== ALDH1A1 aldehyde dehydrogenase (NAD(+)), Macaca mulatta ==

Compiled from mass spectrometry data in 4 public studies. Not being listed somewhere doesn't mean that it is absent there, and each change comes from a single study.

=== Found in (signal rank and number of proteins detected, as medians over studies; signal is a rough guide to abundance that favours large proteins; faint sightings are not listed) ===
* duodenum	rank 38 of 5900 (1 study)
* liver	rank 38 of 4900 (1 study)
* fallopian tube	rank 53 of 6400 (1 study)
* stomach	rank 78 of 6600 (1 study)
* uterus	rank 70 of 4800 (1 study)
* kidney	rank 83 of 5900 (1 study)
* ileocecum	rank 85 of 5300 (1 study)
* pituitary gland	rank 100 of 7200 (1 study)
* cecum	rank 100 of 6500 (1 study)
* ovary	rank 97 of 4400 (1 study)
* lung	rank 170 of 6200 (1 study)
* pancreas	rank 210 of 5300 (1 study)
* aortic arch	rank 200 of 4800 (1 study)
* spleen	rank 360 of 6400 (1 study)
* adrenal gland	rank 390 of 7100 (1 study)
* thymus	rank 410 of 6800 (1 study)
* seminal plasma	rank 210 of 1600 (1 study)
* hippocampus	rank 410 of 5800 (1 study)
* carotid artery	rank 390 of 4500 (1 study)
* femoral vein	rank 360 of 3300 (1 study)
* thyroid gland	rank 630 of 5000 (1 study)
* skin of back	rank 770 of 5300 (1 study)
* frontal pole	rank 880 of 6000 (1 study)
* hypothalamus	rank 910 of 6100 (1 study)
* supramarginal gyrus	rank 940 of 6200 (1 study)
* femoral artery	rank 720 of 3500 (1 study)
* superior temporal gyrus	rank 950 of 6000 (1 study)
* entorhinal cortex	rank 500 of 1300 (1 study)
* facial skin	rank 900 of 3400 (1 study)
* primary visual cortex	rank 550 of 1200 (1 study)
* dorsolateral prefrontal cortex	rank 530 of 1100 (1 study)
* skeletal muscle	rank 760 of 2000 (1 study)
* heart	rank 1600 of 3300 (1 study)

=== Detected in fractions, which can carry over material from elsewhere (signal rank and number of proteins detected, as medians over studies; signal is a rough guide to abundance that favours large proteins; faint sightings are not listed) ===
* lens nucleus, water-soluble fraction	rank 16 of 180 (1 study)
* lens nucleus, water-insoluble fraction	rank 26 of 270 (1 study)

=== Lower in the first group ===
* lens nucleus of female rhesus macaques | water-insoluble vs water-soluble fraction, young | 2-fold (n=4)